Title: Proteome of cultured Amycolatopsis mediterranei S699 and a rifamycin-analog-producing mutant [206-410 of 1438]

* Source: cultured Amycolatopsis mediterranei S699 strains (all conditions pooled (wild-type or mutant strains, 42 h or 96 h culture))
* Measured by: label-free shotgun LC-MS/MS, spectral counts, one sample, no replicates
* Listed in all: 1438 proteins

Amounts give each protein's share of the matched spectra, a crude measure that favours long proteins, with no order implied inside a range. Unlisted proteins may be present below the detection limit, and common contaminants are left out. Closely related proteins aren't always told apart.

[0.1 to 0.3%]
Acetyl CoA carboxylase BCCP subunit (accA); Peptidyl-prolyl cis-trans isomerase (AMED_0060); DUF1841 family protein (AMED_0177); Putative oxidoreductase (AMED_0286); UPF0234 protein AMED_0579 (AMED_0579); Luciferase family protein (AMED_0644); Cytochrome P450 (AMED_0649); Chromosome segregation-related protein (AMED_1573); O-methyltransferase family protein (AMED_1823); Ferredoxin reductase (AMED_1829); DUF885 domain-containing protein (AMED_2327); Two-component system histidine kinase (AMED_5271); DsbA oxidoreductase (AMED_6814); Glutamate dehydrogenase (AMED_6827); Oligoribonuclease (AMED_7082); 4-hydroxyphenylpyruvate dioxygenase (AMED_8095); Cell division protein DivIVA (AMED_8114); Putative oxidoreductase (AMED_8126); Integration host factor (AMED_8405); Zn-dependent alcohol dehydrogenase class III (AMED_8415); S-adenosyl methyltransferase (AMED_9039); Arginine--tRNA ligase (argS); Aspartate-semialdehyde dehydrogenase (asd).
ATP synthase subunit b (atpF); Cobaltochelatase subunit CobN (cobN); Signal recognition particle protein (ffh); Galactokinase (galK); Branched-chain-amino-acid aminotransferase (ilvE); Leucine--tRNA ligase (leuS); Two-component system response regulator (liaR); Molybdopterin biosynthesis-like protein MoeZ (moeZ); Two-component system response regulator (nasT); Putative cytochrome P450-like protein (O52544); Osmotically inducible protein OsmC (osmC); Phenylalanine--tRNA ligase beta subunit (pheT); Ribose-phosphate pyrophosphokinase (prs); Bifunctional purine biosynthesis protein PurH (purH); Phosphoribosylformylglycinamidine synthase subunit PurL (purL); Pyruvate carboxylase (pyc); Lipase (RAM_01600); 2-oxoglutarate ferredoxin oxidoreductase subunit alpha (RAM_02775); Acyltransferase PapA5 (RAM_03305); Magnesium chelatase subunit ChlI (RAM_25115); Peptidase/hydrolase (RAM_25245); Ppx/GppA family phosphatase (RAM_42090); Starvation-inducible DNA protecting protein (RAM_45510).
Rifamycin polyketide synthase (rifC); 50S ribosomal protein L16 (rplP); RNA polymerase sigma factor SigA (rpoD); 30S ribosomal protein S10 (rpsJ); Serine protease (sohB); Single-stranded DNA-binding protein (ssb); Threonine--tRNA ligase (thrS); Valine--tRNA ligase (valS).

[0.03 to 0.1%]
Acyl carrier protein (acpP); Uncharacterized protein (AMED_0041); Serine/threonine protein kinase (AMED_0051); Protein phosphatase (AMED_0055); FHA domain-containing protein (AMED_0057); Bacterial proteasome activator (AMED_0241); ESAT-6-like protein (AMED_0722); NAD-dependent aldehyde dehydrogenase (AMED_0881); Aldo/keto reductase (AMED_0891); Glycosyl transferase family protein (AMED_0907).
ATP-dependent RNA helicase (AMED_1108); Hydrolase (AMED_1243); Terpene synthase (AMED_1325); Two-component system sensor kinase (AMED_1473); CRP/FNR family transcriptional regulator (AMED_1519); Luciferase-like domain-containing protein (AMED_1609); NADPH:quinone reductase and related Zn-dependent oxidoreductase (AMED_1657); Lrp/AsnC family transcriptional regulator (AMED_1744); DUF3052 domain-containing protein (AMED_2114); Iron-sulfur cluster biosynthesis protein (AMED_2188).
Adenosine kinase (AMED_2190); Cytochrome P450 (AMED_2213); Two-component system response regulator (AMED_2625); Fumarylacetoacetase (AMED_2974); Glycosyl hydrolase (AMED_2978); Luciferase-like monooxygenase (AMED_3172); Phospholipid-binding protein (AMED_3501); YceI-like protein (AMED_4340); Band 7 domain-containing protein (AMED_4669); Putative proteasome component (AMED_4896).
Isochorismatase (AMED_5121); Aldo/keto reductase (AMED_5186); Aminotransferase class V (AMED_6344); Hydrolase (AMED_6644); Histidine kinase (AMED_6787); LmbE family protein (AMED_7014); Beta-glucosidase (AMED_7574); ThiS/MoaD family protein (AMED_7712); Acyl-CoA dehydrogenase (AMED_7920); ABC transport system ATP-binding protein (AMED_7944).
Cystathionine beta-synthase (AMED_8107); Peptidase S10, serine carboxypeptidase (AMED_8189); Periplasmic substrate-binding component of ABC-type oligopeptide/dipeptide transport system (AMED_8195); NAD-dependent epimerase/dehydratase (AMED_8237); DUF3027 domain-containing protein (AMED_8485); Lipoprotein (AMED_8677); Peptide hydrolase (AMED_8857); Aldo/keto reductase (AMED_9112); Phosphatidylethanolamine-binding protein (AMED_9168); ATPase component of ABC-type antimicrobial peptide transport system (AMED_9270).
Myo-inositol-1-phosphate synthase (AMED_9284); Gfo/Idh/MocA family oxidoreductase (AMED_9289); Phospho-2-dehydro-3-deoxyheptonate aldolase (aroF); Aspartate--tRNA(Asp/Asn) ligase (aspS); Carbamoyl-phosphate synthase large chain (carB); ATP-dependent Clp protease ATP-binding subunit ClpX (clpX); Cytochrome c oxidase subunit II (coxB); Carbon-monoxide dehydrogenase large subunit (cutL); Glycine/D-amino acid oxidase (dadA); 4-hydroxy-tetrahydrodipicolinate reductase (dapB).
Peptidyl-dipeptidase Dcp (dcp); Elongation factor P (efp); Histidine N-alpha-methyltransferase (egtD); 3-oxoacyl-[acyl-carrier-protein] reductase (fabG); 3-oxoacyl-[acyl-carrier-protein] synthase 3 (fabH); Methionyl-tRNA formyltransferase (fmt); Cell division transport system ATP-binding protein FtsE (ftsE); ATP-dependent zinc metalloprotease FtsH (ftsH); 4-hydroxy-3-methylbut-2-en-1-yl diphosphate synthase (flavodoxin) (gcpE); Bifunctional protein GlmU (glmU).
Glycerol-3-phosphate dehydrogenase (glpA); Glycerol kinase (glpK); Fructose-1,6-bisphosphatase (glpX); Glutamate synthase (NADPH/NADH) large chain (gltB); Glutamyl-tRNA synthetase (gltX); Glutathione reductase (gor); GMP synthase [glutamine-hydrolyzing] (guaA); DNA gyrase subunit B (gyrB); Porphobilinogen deaminase (hemC); Glutamate-1-semialdehyde 2,1-aminomutase (hemL).
Coenzyme F420-dependent N5,N10-methenyltetrahydromethanopterin reductase (hmd); Acetolactate synthase (ilvB); Translation initiation factor IF-3 (infC); SpoIIIJ-associated protein (jag); Aspartokinase (lysC); Two-component system response regulator (mtrA); Ribonucleoside-diphosphate reductase subunit beta (nrdB); NADH-quinone oxidoreductase (nuoG); Transcription termination/antitermination protein NusA (nusA); Putative cytochrome P450 oxidoreductase (O52560).
Pyruvate dehydrogenase E1 component subunit alpha (pdhA); Phosphate-specific transport system accessory protein PhoU (phoU); Polyphosphate kinase (ppk); Proteasome subunit alpha (psmA); Phosphate import ATP-binding protein PstB (pstB); Adenylosuccinate synthetase (purA); Adenylosuccinate lyase (purB); Phosphoribosylamine--glycine ligase (purD); Phosphoribosylformylglycinamidine cyclo-ligase (purM); CTP synthase (pyrG).
Uncharacterized protein (RAM_00170); Glycine/betaine ABC transporter periplasmic protein (RAM_02250); Uncharacterized protein (RAM_02265); Uncharacterized protein (RAM_02565); Trans-hexaprenyltranstransferase (RAM_02755); Cytochrome P450 (RAM_03335); Carbon monoxide dehydrogenase subunit G (RAM_09505); Polar amino acid ABC transporter ATPase (RAM_12020); Polyphosphate glucokinase (RAM_13220); Uncharacterized protein (RAM_13445).
Integration host factor (RAM_14000); 6-phosphogluconolactonase (RAM_14250); Cysteine desulfurase (RAM_14395); MoxR-like ATPase (RAM_32145); Riboflavin biosynthesis protein (RAM_32420); Enoyl-CoA hydratase (RAM_34200); Ribose 5-phosphate isomerase B (RAM_34950); Uncharacterized protein (RAM_34985); Kynureninase (RAM_35725); Gamma-glutamyl phosphate reductase (RAM_36295).
Thiamine ABC transporter periplasmic protein (RAM_41315); Acetyl-CoA acetyltransferase (RAM_41655); Uncharacterized protein (RAM_42925); RAM_43965; Phosphomethylpyrimidine kinase (RAM_44000); Trehalose-6-phosphate synthase (RAM_44490); Anion-transporting ATPase (RAM_45410); Two-component system response regulator (regX); Rifamycin polyketide synthase (rifA); Rifamycin polyketide synthase (rifD).
Ribonuclease J (rnj); Ornithine--oxo-acid transaminase (rocD); 50S ribosomal protein L11 (rplK); 50S ribosomal protein L14 (rplN); 50S ribosomal protein L17 (rplQ); 50S ribosomal protein L19 (rplS); 50S ribosomal protein L20 (rplT); 50S ribosomal protein L24 (rplX); 50S ribosomal protein L25 (rplY); 50S ribosomal protein L27 (rpmA).
30S ribosomal protein S6 (rpsF); 30S ribosomal protein S13 (rpsM); 30S ribosomal protein S15 (rpsO); 30S ribosomal protein S18 (rpsR); Succinate dehydrogenase flavoprotein subunit (sdhA); DNA topoisomerase 1 (topA); Tryptophan--tRNA ligase (trpS); Thioredoxin (trxA); UDP-N-acetylglucosamine 2-epimerase (wecB); Preprotein translocase YajC subunit (yajC).
Ribosome-binding ATPase YchF (ychF).